## Peptide methionine sulfoxide reductase MsrA (msrA) in Pseudomonas aeruginosa

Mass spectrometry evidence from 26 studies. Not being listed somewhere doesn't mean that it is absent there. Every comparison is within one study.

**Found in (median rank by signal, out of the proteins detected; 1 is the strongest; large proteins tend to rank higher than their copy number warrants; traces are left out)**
* pellicle biofilm: #290 of 1800 (1 study)
* cultured cells: #470 of 2600 (21 studies, middle half 370 to 900)
* cultured cells (Pseudomonas aeruginosa with Pseudomonas phage phiKZ): #1500 of 3000 (2 studies, 1400 to 1500)
* intracellular in epithelial cells (Pseudomonas aeruginosa with Homo sapiens): #1900 of 4200 (1 study)
* cultured cells (Pseudomonas aeruginosa with Pseudomonas phage WCHPA-P1): #2400 of 3400 (1 study)

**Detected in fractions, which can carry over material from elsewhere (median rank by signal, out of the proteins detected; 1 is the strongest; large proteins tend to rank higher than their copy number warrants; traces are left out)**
* cultured cells, membranes: #650 of 3600 (1 study)

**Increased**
* Pseudomonas aeruginosa PA14 cultures; SsoPox W263I lactonase vs inactive SsoPox 5A8: 1.8× (n=4)
* Pseudomonas aeruginosa PA14 cultures; SsoPox W263I plus GcL lactonases vs inactive SsoPox 5A8: 2.1× (n=4)
* Pseudomonas aeruginosa PA14 cells grown in metal-replete chemically defined medium; 10 µM calprotectin vs untreated: 2.3× (n=5)

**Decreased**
* Pseudomonas aeruginosa UCBPP-PA14 cells in MOPS minimal medium; nutrient-replete growth vs 48 h nitrogen starvation: 2.2× (n=4)
* Pseudomonas aeruginosa PA14 liquid cultures; 3 h vs 1 h of growth: 2.5× (n=4)